# SkpB (GEO01805p1) in Drosophila melanogaster

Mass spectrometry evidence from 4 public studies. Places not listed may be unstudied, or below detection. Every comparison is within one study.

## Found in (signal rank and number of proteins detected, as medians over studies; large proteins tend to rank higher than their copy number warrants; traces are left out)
- whole body: no. 1800 of 4300 (2 studies, 1200 to 2300)
- testis: no. 3100 of 5700 (1 study)

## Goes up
- salm knockdown vs wild type — indirect flight muscles of adult Drosophila melanogaster — 2.2× (n=2)

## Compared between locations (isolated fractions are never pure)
- jump muscle vs flight muscle — Drosophila melanogaster — 7.4× higher (n=2)